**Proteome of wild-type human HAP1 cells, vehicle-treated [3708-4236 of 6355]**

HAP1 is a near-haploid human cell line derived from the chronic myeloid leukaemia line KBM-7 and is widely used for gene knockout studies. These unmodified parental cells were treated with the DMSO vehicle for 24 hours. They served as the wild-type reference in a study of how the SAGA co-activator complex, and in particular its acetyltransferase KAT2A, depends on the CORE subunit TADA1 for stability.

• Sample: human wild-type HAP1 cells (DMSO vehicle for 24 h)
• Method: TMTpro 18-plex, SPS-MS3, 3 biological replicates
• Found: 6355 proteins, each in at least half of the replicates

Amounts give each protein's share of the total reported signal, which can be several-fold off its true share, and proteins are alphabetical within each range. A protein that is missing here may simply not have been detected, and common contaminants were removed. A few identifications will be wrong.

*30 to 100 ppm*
AP2-associated protein kinase 1 (AAK1); Mitochondrial potassium channel ATP-binding subunit (ABCB8); BRISC complex subunit Abraxas 2 (ABRAXAS2); Activator of basal transcription 1 (ABT1); Acyl-CoA-binding domain-containing protein 6 (ACBD6); Actin-related protein 6 (ACTR6); Actin-related protein 8 (ACTR8); Disintegrin and metalloproteinase domain-containing protein 15 (ADAM15); Disintegrin and metalloproteinase domain-containing protein 17 (ADAM17); Disintegrin and metalloproteinase domain-containing protein 9 (ADAM9); 2-aminoethanethiol dioxygenase (ADO); N(4)-(beta-N-acetylglucosaminyl)-L-asparaginase (AGA); A-kinase anchor protein 17A (AKAP17A); RAC-alpha serine/threonine-protein kinase (AKT1); Proline-rich AKT1 substrate 1 (AKT1S1); Aldehyde dehydrogenase family 16 member A1 (ALDH16A1); Ankyrin repeat domain-containing protein 11 (ANKRD11); AP-2 complex subunit sigma (AP2S1); Amyloid beta precursor like protein 2 (APLP2); Rho GTPase-activating protein 8 (ARHGAP8); AT-rich interactive domain-containing protein 1B (ARID1B); ADP-ribosylation factor-like protein 2-binding protein (ARL2BP); ADP-ribosylation factor-like protein 6 (ARL6); Armadillo repeat-containing protein 10 (ARMC10); Actin-related protein 2/3 complex subunit 5-like protein (ARPC5L); cAMP-regulated phosphoprotein 19 (ARPP19); Histone chaperone ASF1A (ASF1A).
Histone chaperone ASF1B (ASF1B); Tether containing UBX domain for GLUT4 (ASPSCR1); Arginyl-tRNA--protein transferase 1 (ATE1); Ubiquitin-like protein ATG12 (ATG12); Autophagy-related protein 2 homolog B (ATG2B); Autophagy-related protein 9A (ATG9A); Copper transport protein ATOX1 (ATOX1); Calcium-transporting ATPase type 2C member 1 (ATP2C1); ATP synthase F(1) complex subunit epsilon, mitochondrial (ATP5F1E/ATP5F1EP2); V-type proton ATPase 16 kDa proteolipid subunit c (ATP6V0C); V-type proton ATPase subunit F (ATP6V1F); V-type proton ATPase subunit G 1 (ATP6V1G1); Methylglutaconyl-CoA hydratase, mitochondrial (AUH); BAG family molecular chaperone regulator 4 (BAG4); BAR/IMD domain-containing adapter protein 2 (BAIAP2); BAR/IMD domain-containing adapter protein 2-like 1 (BAIAP2L1); Basal cell adhesion molecule (BCAM); 2-oxoisovalerate dehydrogenase subunit alpha, mitochondrial (BCKDHA); 2-oxoisovalerate dehydrogenase subunit beta, mitochondrial (BCKDHB); BCL-6 corepressor (BCOR); Baculoviral IAP repeat-containing protein 5 (BIRC5); Polycomb complex protein BMI-1 (BMI1/PCGF2); Breast cancer type 1 susceptibility protein (BRCA1); BUD13 homolog (BUD13); Uncharacterized protein C11orf98 (C11orf98); Protein Njmu-R1 (C17orf75); Nuclear nucleic acid-binding protein C1D (C1D).
UPF0690 protein C1orf52 (C1orf52); UPF0489 protein C5orf22 (C5orf22); Caspase activity and apoptosis inhibitor 1 (CAAP1); Calcineurin-binding protein cabin-1 (CABIN1); Calcium/calmodulin-dependent protein kinase type II subunit gamma (CAMK2G); Cullin-associated NEDD8-dissociated protein 2 (CAND2); F-actin-uncapping protein LRRC16A (CARMIL1); E3 ubiquitin-protein ligase Hakai (CBLL1); Coiled-coil domain-containing protein 134 (CCDC134); Coiled-coil domain-containing protein 22 (CCDC22); Coiled-coil domain-containing protein 50 (CCDC50); Thyroid transcription factor 1-associated protein 26 (CCDC59); Girdin (CCDC88A); CD151 antigen (CD151); CD9 antigen (CD9); Sororin (CDCA5); Cell division cycle-associated protein 7 (CDCA7); Mitochondrial tRNA methylthiotransferase CDK5RAP1 (CDK5RAP1); Cyclin-dependent kinase inhibitor 1B (CDKN1B); Major centromere autoantigen B (CENPB); Centrosome-associated protein CEP250 (CEP250); Centrosomal protein of 78 kDa (CEP78); Centrosomal protein of 85 kDa (CEP85); Cingulin (CGN); Glutathione-specific gamma-glutamylcyclotransferase 2 (CHAC2); Mitochondrial intermembrane space import and assembly protein 40 (CHCHD4); MICOS complex subunit MIC25 (CHCHD6).
Rab proteins geranylgeranyltransferase component A 1 (CHM); Charged multivesicular body protein 4a (CHMP4A); Cholinephosphotransferase 1 (CHPT1); Inhibitor of nuclear factor kappa-B kinase subunit alpha (CHUK); Cytosolic iron-sulfur assembly component 2A (CIAO2A); Corepressor interacting with RBPJ 1 (CIR1); Cytoskeleton-associated protein 2-like (CKAP2L); Dual specificity protein kinase CLK3 (CLK3); Polyribonucleotide 5'-hydroxyl-kinase Clp1 (CLP1); Claspin (CLSPN); Protein canopy homolog 3 (CNPY3); Bifunctional coenzyme A synthase (COASY); Conserved oligomeric Golgi complex subunit 3 (COG3); Conserved oligomeric Golgi complex subunit 5 (COG5); Conserved oligomeric Golgi complex subunit 6 (COG6); COMM domain-containing protein 1 (COMMD1); COMM domain-containing protein 3 (COMMD3); Ubiquinone biosynthesis protein COQ9, mitochondrial (COQ9); Cytochrome c oxidase assembly protein COX14 (COX14); Copine-7 (CPNE7); Protein disulfide isomerase CRELD2 (CRELD2); Lysosomal protective protein (CTSA); Cathepsin B (CTSB); Cytoplasmic tRNA 2-thiolation protein 1 (CTU1); Cytoplasmic tRNA 2-thiolation protein 2 (CTU2); Protein CUSTOS (CUSTOS); Cytochrome b5 type B (CYB5B).
Dolichyl-diphosphooligosaccharide--protein glycosyltransferase subunit DAD1 (DAD1); Dynactin subunit 5 (DCTN5); Dynactin subunit 6 (DCTN6); Phospholipase DDHD1 (DDHD1); DDRGK domain-containing protein 1 (DDRGK1); Putative DENN domain-containing protein 10 B (DENND10P1/DENND10); DENN domain-containing protein 4C (DENND4C); DEP domain-containing mTOR-interacting protein (DEPTOR); Dehydrogenase/reductase SDR family member 7B (DHRS7B); Diablo IAP-binding mitochondrial protein (DIABLO); Divergent protein kinase domain 2A (DIPK2A); DIS3-like exonuclease 1 (DIS3L); Protein kintoun (DNAAF2); Dynein axonemal heavy chain 17 (DNAH17); DnaJ homolog subfamily B member 12 (DNAJB12); DnaJ homolog subfamily B member 4 (DNAJB4); 2-(3-amino-3-carboxypropyl)histidine synthase subunit 2 (DPH2); Protein Dr1 (DR1); Dr1-associated corepressor (DRAP1); Ribonuclease 3 (DROSHA); Desmocollin-2 (DSC2); Sister chromatid cohesion protein DCC1 (DSCC1); Ephrin-B1 (EFNB1); EH domain-binding protein 1 (EHBP1); Probable RNA-binding protein EIF1AD (EIF1AD); Very long chain fatty acid elongase 5 (ELOVL5); BRCA2-interacting transcriptional repressor EMSY (EMSY).
Endosome-associated-trafficking regulator 1 (ENTR1); Ergosterol biosynthetic protein 28 homolog (ERG28); Endoplasmic reticulum-Golgi intermediate compartment protein 3 (ERGIC3); 3'-5' exoribonuclease 1 (ERI1); Endoplasmic reticulum metallopeptidase 1 (ERMP1); Nuclease EXOG, mitochondrial (EXOG); Fas apoptotic inhibitory molecule 1 (FAIM); Protein FAM118B (FAM118B); Protein FAM76A (FAM76A); Protein FAM76B (FAM76B); F-box only protein 2 (FBXO2); F-box only protein 3 (FBXO3); rRNA-processing protein FCF1 homolog (FCF1); F-BAR domain only protein 2 (FCHO2); Fidgetin-like protein 1 (FIGNL1); Mitochondrial fission 1 protein (FIS1); FLYWCH family member 2 (FLYWCH2); Formin-binding protein 1 (FNBP1); Formin-binding protein 4 (FNBP4); Forkhead box protein P1 (FOXP1); Fibronectin type III and SPRY domain-containing protein 1 (FSD1); Plasma alpha-L-fucosidase (FUCA2); UAP56-interacting factor (FYTTD1); Galactose mutarotase (GALM); Glutamyl-tRNA(Gln) amidotransferase subunit C, mitochondrial (GATC); 1,4-alpha-glucan-branching enzyme (GBE1); Glutamate--cysteine ligase regulatory subunit (GCLM).
Glycine cleavage system H protein, mitochondrial (GCSH); Lysophospholipase D GDPD1 (GDPD1); Gem-associated protein 2 (GEMIN2); Gem-associated protein 7 (GEMIN7); Glutamine--fructose-6-phosphate aminotransferase [isomerizing] 2 (GFPT2); ADP-ribosylation factor-binding protein GGA3 (GGA3); Beta-galactosidase (GLB1); Golgi-associated plant pathogenesis-related protein 1 (GLIPR2); Glycolipid transfer protein (GLTP); Ganglioside GM2 activator (GM2A); Geminin (GMNN); Mannose-1-phosphate guanylyltransferase catalytic subunit beta (GMPPB); Guanine nucleotide-binding protein subunit alpha-11 (GNA11); GPI-anchor transamidase component GPAA1 (GPAA1); Glycerol-3-phosphate acyltransferase 4 (GPAT4); Glypican-3 (GPC3); Glutathione peroxidase 7 (GPX7); Probable glutathione peroxidase 8 (GPX8); General transcription factor IIH subunit 4 (GTF2H4); Transcription factor IIIA (GTF3A); Beta-glucuronidase (GUSB); Glycophorin-C (GYPC/CNTNAP2); HAUS augmin-like complex subunit 5 (HAUS5); HAUS augmin-like complex subunit 8 (HAUS8); Protein deacetylase HDAC6 (HDAC6); Haloacid dehalogenase-like hydrolase domain-containing protein 2 (HDHD2); E3 ubiquitin-protein ligase HECTD3 (HECTD3).
Protein HEXIM1 (HEXIM1); 3-hydroxyisobutyrate dehydrogenase, mitochondrial (HIBADH); Protein HIRA (HIRA); Abasic site processing protein HMCES (HMCES); Hydroxymethylglutaryl-CoA lyase, mitochondrial (HMGCL); HCLS1-binding protein 3 (HS1BP3); 3-keto-steroid reductase/17-beta-hydroxysteroid dehydrogenase 7 (HSD17B7); (3R)-3-hydroxyacyl-CoA dehydrogenase (HSD17B8); Checkpoint protein HUS1 (HUS1); Isoamyl acetate-hydrolyzing esterase 1 homolog (IAH1); Iron-sulfur cluster assembly factor IBA57, mitochondrial (IBA57); Protein-S-isoprenylcysteine O-methyltransferase (ICMT); Isocitrate dehydrogenase [NAD] subunit gamma, mitochondrial (IDH3G); Immediate early response 3-interacting protein 1 (IER3IP1); Interferon-induced protein with tetratricopeptide repeats 5 (IFIT5); Interferon-related developmental regulator 2 (IFRD2); Intraflagellar transport protein 25 homolog (IFT25); Intraflagellar transport protein 74 homolog (IFT74); Intraflagellar transport protein 81 homolog (IFT81); Intraflagellar transport protein 88 homolog (IFT88); Immunoglobulin superfamily member 8 (IGSF8); Protein IMPACT (IMPACT); Inhibitor of growth protein 5 (ING5); Insulin receptor (INSR); Integrator complex subunit 2 (INTS2); Iron-responsive element-binding protein 2 (IREB2); Iron-sulfur cluster assembly 1 homolog, mitochondrial (ISCA1).
Iron-sulfur cluster assembly enzyme ISCU (ISCU); Isochorismatase domain-containing protein 2 (ISOC2); Protein jagunal homolog 1 (JAGN1); Bifunctional arginine demethylase and lysyl-hydroxylase JMJD6 (JMJD6); Junction-mediating and -regulatory protein (JMY); KAT8 regulatory NSL complex subunit 3 (KANSL3); BTB/POZ domain-containing protein KCTD12 (KCTD12); BTB/POZ domain-containing protein KCTD5 (KCTD5); Lysine-specific histone demethylase 2 (KDM1B); Lysine-specific demethylase 3A (KDM3A); Sickle tail protein homolog (KIAA1217); Kinesin-associated protein 3 (KIFAP3); Killer cell lectin-like receptor subfamily G member 2 (KLRG2); Kynurenine--oxoglutarate transaminase 1 (KYAT1); Trans-3-hydroxy-L-proline dehydratase (L3HYPDH); Laminin subunit beta-2 (LAMB2); LanC-like protein 2 (LANCL2); Lipid droplet-associated hydrolase (LDAH); LIM domain-containing protein 2 (LIMD2); LIX1-like protein (LIX1L); Acyl-CoA:lysophosphatidylglycerol acyltransferase 1 (LPGAT1); Cation-dependent mannose-6-phosphate receptor (M6PR); Transcription factor MafK (MAFK/MAFG); Melanoma-associated antigen D1 (MAGED1); MAP7 domain-containing protein 3 (MAP7D3); Mitogen-activated protein kinase 8 (MAPK8); Serine/threonine-protein kinase MARK2 (MARK2).
Microtubule-associated serine/threonine-protein kinase 2 (MAST2/MAST1); Methyl-CpG-binding domain protein 2 (MBD2); Protein MCM10 homolog (MCM10); Mediator of RNA polymerase II transcription subunit 20 (MED20); Mediator of RNA polymerase II transcription subunit 25 (MED25); Mediator of RNA polymerase II transcription subunit 29 (MED29); Mediator of RNA polymerase II transcription subunit 6 (MED6); Mediator of RNA polymerase II transcription subunit 7 (MED7); Hepatocyte growth factor receptor (MET); tRNA (guanine-N(7)-)-methyltransferase (METTL1); N(6)-adenosine-methyltransferase non-catalytic subunit METTL14 (METTL14); Mitofusin-2 (MFN2); Methylated-DNA--protein-cysteine methyltransferase (MGMT); Microsomal glutathione S-transferase 1 (MGST1); MICAL-like protein 1 (MICALL1); Mitochondrial dynamics protein MIEF1 (MIEF1); GATOR2 complex protein MIOS (MIOS); Protein MIS12 homolog (MIS12); Muskelin (MKLN1); Myeloid leukemia factor 2 (MLF2); Neprilysin (MME); Mitochondrial pyruvate carrier 2 (MPC2); Multiple PDZ domain protein (MPDZ); rRNA methyltransferase 3, mitochondrial (MRM3); Large ribosomal subunit protein uL10m (MRPL10); Large ribosomal subunit protein uL14m (MRPL14); Large ribosomal subunit protein uL2m (MRPL2).
Large ribosomal subunit protein bL21m (MRPL21); Large ribosomal subunit protein mL41 (MRPL41); Large ribosomal subunit protein mL43 (MRPL43); Small ribosomal subunit protein uS17m (MRPS17); Small ribosomal subunit protein uS2m (MRPS2); DNA mismatch repair protein Msh3 (MSH3); Protein misato homolog 1 (MSTO1); Mitochondrial carrier homolog 1 (MTCH1); Transcription termination factor 3, mitochondrial (MTERF3); 5-taurinomethyluridine-[tRNA] synthase subunit MTO1, mitochondrial (MTO1); Mitochondrial ubiquitin ligase activator of NFKB 1 (MUL1); Myosin-14 (MYH14); Myosin light chain 6B (MYL6B); Unconventional myosin-IXb (MYO9B); N-alpha-acetyltransferase 40 (NAA40); N-acylethanolamine-hydrolyzing acid amidase (NAAA); Neurobeachin-like protein 2 (NBEAL2); Condensin-2 complex subunit H2 (NCAPH2); NCK-interacting protein with SH3 domain (NCKIPSD); Protein NDRG2 (NDRG2); NADH dehydrogenase [ubiquinone] 1 alpha subcomplex subunit 2 (NDUFA2); NADH dehydrogenase [ubiquinone] 1 alpha subcomplex subunit 7 (NDUFA7); Complex I intermediate-associated protein 30, mitochondrial (NDUFAF1); Protein arginine methyltransferase NDUFAF7, mitochondrial (NDUFAF7); NADH dehydrogenase [ubiquinone] 1 beta subcomplex subunit 8, mitochondrial (NDUFB8); NADH dehydrogenase [ubiquinone] iron-sulfur protein 5 (NDUFS5); E3 ubiquitin-protein ligase NEDD4 (NEDD4).
Serine/threonine-protein kinase Nek7 (NEK7); NFATC2-interacting protein (NFATC2IP); Nuclear factor related to kappa-B-binding protein (NFRKB); Ephexin-1 (NGEF); NF-kappa-B inhibitor-interacting Ras-like protein 2 (NKIRAS2); Nucleoside diphosphate kinase homolog 7 (NME7); Neuroplastin (NPTN); NAD(P)H dehydrogenase [quinone] 1 (NQO1); Ribosyldihydronicotinamide dehydrogenase [quinone] (NQO2); Nurim (NRM); Histone-lysine N-methyltransferase NSD3 (NSD3); Endonuclease III-like protein 1 (NTHL1); Iron-sulfur cluster transfer protein NUBPL (NUBPL); Diphosphoinositol polyphosphate phosphohydrolase 3-beta (NUDT11/NUDT10); U8 snoRNA-decapping enzyme (NUDT16); Nucleoporin NUP42 (NUP42); Protein Mis18-beta (OIP5); OTU domain-containing protein 4 (OTUD4); Oxidoreductase NAD-binding domain-containing protein 1 (OXNAD1); Oxidation resistance protein 1 (OXR1); 3-oxoacyl-[acyl-carrier-protein] synthase, mitochondrial (OXSM); Protein PALS1 (PALS1); Pannexin-1 (PANX1); Poly(A) polymerase gamma (PAPOLG); Protein mono-ADP-ribosyltransferase PARP14 (PARP14); Protein mono-ADP-ribosyltransferase PARP16 (PARP16); Protocadherin beta-3 (PCDHB3/PCDHB16/PCDHB8/…).
Programmed cell death protein 2-like (PDCD2L); Pyruvate dehydrogenase phosphatase regulatory subunit, mitochondrial (PDPR); p53 and DNA damage-regulated protein 1 (PDRG1); PDZ domain-containing protein 11 (PDZD11); Astrocytic phosphoprotein PEA-15 (PEA15); Peroxisomal biogenesis factor 3 (PEX3); Geranylgeranyl transferase type-1 subunit beta (PGGT1B); Phosphatidylinositol 4-kinase beta (PI4KB); GPI-anchor transamidase (PIGK); PIH1 domain-containing protein 1 (PIH1D1); Type 1 phosphatidylinositol 4,5-bisphosphate 4-phosphatase (PIP4P1); Plakophilin-4 (PKP4); Pleckstrin homology domain-containing family A member 7 (PLEKHA7); Polyamine-modulated factor 1 (PMF1); DNA-directed RNA polymerase II subunit RPB9 (POLR2I); DNA-directed RNA polymerase III subunit RPC6 (POLR3F); Protein O-mannose kinase (POMK); Serum paraoxonase/arylesterase 2 (PON2); Peptidyl-prolyl cis-trans isomerase C (PPIC); Protoporphyrinogen oxidase (PPOX); Neurabin-2 (PPP1R9B); Protein phosphatase 3 catalytic subunit alpha (PPP3CA); 5'-AMP-activated protein kinase subunit beta-1 (PRKAB1); Protein arginine N-methyltransferase 9 (PRMT9); Pre-mRNA-splicing factor 18 (PRPF18); Ribose-phosphate pyrophosphokinase 2 (PRPS2); Proline-rich protein 11 (PRR11).
Phosphoribosyltransferase domain-containing protein 1 (PRTFDC1); Exopolyphosphatase PRUNE1 (PRUNE1); Proteasome subunit beta type-8 (PSMB8); Protein prenyltransferase alpha subunit repeat-containing protein 1 (PTAR1); Pentatricopeptide repeat-containing protein 1, mitochondrial (PTCD1); Phosphatidylserine synthase 1 (PTDSS1); Tyrosine-protein phosphatase non-receptor type 18 (PTPN18); 6-pyruvoyl tetrahydrobiopterin synthase (PTS); Transcriptional regulator protein Pur-beta (PURB); R3H and coiled-coil domain-containing protein 1 (R3HCC1); R3H domain-containing protein 1 (R3HDM1); Ras-related protein Rab-24 (RAB24); Ras-related protein Rab-9A (RAB9A); Rab-like protein 3 (RABL3); RAD51-associated protein 1 (RAD51AP1); RAF proto-oncogene serine/threonine-protein kinase (RAF1); RalA-binding protein 1 (RALBP1); Ral GTPase-activating protein subunit beta (RALGAPB); Ran-binding protein 9 (RANBP9); Rap guanine nucleotide exchange factor 6 (RAPGEF6); Ribosomal biogenesis factor (RBIS); RNA-binding motif, single-stranded-interacting protein 1 (RBMS1/RBMS2/RBMS3); RNA binding motif protein, X-linked-like-1 (RBMXL1); DNA-binding protein REPIN1 (REPIN1); Arginine-glutamic acid dipeptide repeats protein (RERE); Rhophilin-2 (RHPN2/RHPN2P1); RILP-like protein 1 (RILPL1).
Ribosomal oxygenase 1 (RIOX1); RecQ-mediated genome instability protein 1 (RMI1); E3 ubiquitin-protein ligase RNF185 (RNF185); E3 ubiquitin-protein ligase RING2 (RNF2); E3 ubiquitin-protein ligase RNF31 (RNF31); E3 ubiquitin-protein ligase RNF5 (RNF5); Ribosome production factor 1 (RPF1); Ribonuclease P protein subunit p40 (RPP40); Mitochondrial mRNA pseudouridine synthase RPUSD3 (RPUSD3); Ras-related GTP-binding protein A (RRAGA); Ras-related protein R-Ras2 (RRAS2); Lysine-specific demethylase 9 (RSBN1); Arginine/serine-rich coiled-coil protein 2 (RSRC2); Reticulon-3 (RTN3); RWD domain-containing protein 4 (RWDD4); Retinoic acid receptor RXR-alpha (RXRA/RXRG); RING1 and YY1-binding protein (RYBP); Suppressor APC domain-containing protein 2 (SAPCD2); DNA-binding protein SATB1 (SATB1); Myotubularin-related protein 5 (SBF1); Stearoyl-CoA desaturase (SCD); Protein SCO1 homolog, mitochondrial (SCO1); Protein SCO2 homolog, mitochondrial (SCO2); Splicing regulator SDE2 (SDE2); Protein transport protein Sec61 subunit alpha isoform 1 (SEC61A1); Protein adenylyltransferase SelO, mitochondrial (SELENOO); Septin-6 (SEPTIN6).
Septin-8 (SEPTIN8); Secretion-regulating guanine nucleotide exchange factor (SERGEF); Histone-lysine N-methyltransferase SETD1A (SETD1A); Sideroflexin-4 (SFXN4); SIN3-HDAC complex-associated factor (SINHCAF); SLAIN motif-containing protein 2 (SLAIN2); Mitochondrial dicarboxylate carrier (SLC25A10); Solute carrier family 25 member 32 (SLC25A32); Equilibrative nucleoside transporter 1 (SLC29A1); Solute carrier family 2, facilitated glucose transporter member 1 (SLC2A1); Acetyl-coenzyme A transporter 1 (SLC33A1); Sodium-coupled neutral amino acid symporter 1 (SLC38A1); Zinc transporter SLC39A7 (SLC39A7); Choline transporter-like protein 1 (SLC44A1); High affinity cationic amino acid transporter 1 (SLC7A1); Smoothelin (SMTN); Protein-lysine N-trimethyltransferase SMYD5 (SMYD5); Small nuclear ribonucleoprotein Sm D1 (SNRPD1); Sorting nexin-17 (SNX17); Sorting nexin-18 (SNX18); Sorting nexin-27 (SNX27); Sorting nexin-4 (SNX4); Vinexin (SORBS3); Sortilin (SORT1); Spastin (SPAST); Signal peptidase complex subunit 3 (SPCS3); Cytospin-A (SPECC1L).
Helicase SRCAP (SRCAP); Signal transducing adapter molecule 2 (STAM2); Serine/threonine-protein kinase 10 (STK10); Striatin-interacting protein 1 (STRIP1); Syntaxin-8 (STX8); Syntaxin-binding protein 4 (STXBP4); Sin3 histone deacetylase corepressor complex component SDS3 (SUDS3); Suppressor of fused homolog (SUFU); Inactive C-alpha-formylglycine-generating enzyme 2 (SUMF2); Transcription elongation factor SPT4 (SUPT4H1); Synergin gamma (SYNRG); Transcription initiation factor TFIID subunit 10 (TAF10); Transcription initiation factor TFIID subunit 2 (TAF2); TAF6-like RNA polymerase II p300/CBP-associated factor-associated factor 65 kDa subunit 6L (TAF6L); Serine/threonine-protein kinase TAO3 (TAOK3); TBC1 domain family member 13 (TBC1D13); Transcription factor 20 (TCF20); Terminal nucleotidyltransferase 4B (TENT4B); Telomeric repeat-binding factor 2 (TERF2); Mitochondrial import inner membrane translocase subunit Tim17-B (TIMM17B); Tight junction-associated protein 1 (TJAP1); Delta(14)-sterol reductase TM7SF2 (TM7SF2); Transmembrane protein 205 (TMEM205); Transmembrane protein 245 (TMEM245); Cell cycle control protein 50A (TMEM30A); Tropomodulin-2 (TMOD2); Protein O-mannosyl-transferase TMTC3 (TMTC3).
Target of Myb1 membrane trafficking protein (TOM1); EKC/KEOPS complex subunit TPRKB (TPRKB); TRAF3-interacting protein 1 (TRAF3IP1); TRAF-type zinc finger domain-containing protein 1 (TRAFD1); Trafficking protein particle complex subunit 13 (TRAPPC13); TP53-regulated inhibitor of apoptosis 1 (TRIAP1); E3 ubiquitin-protein ligase TRIM32 (TRIM32); E3 ubiquitin-protein ligase TRIM4 (TRIM4); E3 ubiquitin-protein ligase TRIM65 (TRIM65); tRNA (guanine(10)-N(2))-methyltransferase TRMT11 (TRMT11); Translocator protein (TSPO); Thiosulfate sulfurtransferase (TST); Transcription termination factor 1 (TTF1); Tubulin alpha-4A chain (TUBA4A); Terminal uridylyltransferase 4 (TUT4); Terminal uridylyltransferase 7 (TUT7); Ubiquitin-conjugating enzyme E2 D3 (UBE2D3/UBE2D2); Ubiquitin-conjugating enzyme E2 G2 (UBE2G2); Ubiquitin-conjugating enzyme E2 Q1 (UBE2Q1); Ubiquitin-conjugating enzyme E2 R2 (UBE2R2); Ubiquitin-like protein 5 (UBL5); Upstream-binding protein 1 (UBP1); Uridine-cytidine kinase-like 1 (UCKL1); E3 ubiquitin-protein ligase UHRF2 (UHRF2); BRCA1-A complex subunit RAP80 (UIMC1); Vesicle transport protein USE1 (USE1); Ubiquitin carboxyl-terminal hydrolase 34 (USP34).
rRNA-processing protein UTP23 homolog (UTP23); Vasodilator-stimulated phosphoprotein (VASP); Spermatogenesis-defective protein 39 homolog (VIPAS39); Vitamin K epoxide reductase complex subunit 1 (VKORC1); Vacuolar protein sorting-associated protein 11 homolog (VPS11); Vacuolar protein-sorting-associated protein 25 (VPS25); Vacuolar protein sorting-associated protein 37A (VPS37A); Vacuolar protein sorting-associated protein 41 homolog (VPS41); Vacuolar protein sorting-associated protein 45 (VPS45); von Willebrand factor A domain-containing protein 8 (VWA8); WW domain-containing adapter protein with coiled-coil (WAC); WD repeat and coiled-coil-containing protein (WDCP); WD repeat and FYVE domain-containing protein 1 (WDFY1); WD repeat-containing protein 44 (WDR44); WD repeat-containing protein 89 (WDR89); Telomerase Cajal body protein 1 (WRAP53); E3 ubiquitin-protein ligase XIAP (XIAP); DNA repair protein XRCC4 (XRCC4); YEATS domain-containing protein 2 (YEATS2); Protein YIPF5 (YIPF5); Threonylcarbamoyl-AMP synthase (YRDC); YTH domain-containing family protein 1 (YTHDF1); E3 SUMO-protein ligase ZBED1 (ZBED1); Zinc finger and BTB domain-containing protein 21 (ZBTB21); Protein archease (ZBTB8OS); Zinc finger C2HC domain-containing protein 1A (ZC2HC1A); Zinc finger CCCH domain-containing protein 7B (ZC3H7B).
AN1-type zinc finger protein 6 (ZFAND6); Zinc finger C3H1 domain-containing protein (ZFC3H1); Abscission/NoCut checkpoint regulator (ZFYVE19); Zinc finger protein 143 (ZNF143); Zinc finger protein OZF (ZNF146); Zinc finger protein 148 (ZNF148); Zinc finger protein 280C (ZNF280C); Zinc finger protein 362 (ZNF362); Zinc finger protein 384 (ZNF384); Zinc finger protein 48 (ZNF48); Zinc finger protein 507 (ZNF507); Zinc finger protein 768 (ZNF768); Zinc-regulated GTPase metalloprotein activator 1B (ZNG1B/ZNG1A/ZNG1C/…); Zinc finger HIT domain-containing protein 2 (ZNHIT2); Protein ZNRD2 (ZNRD2); Protein zyg-11 homolog B (ZYG11B).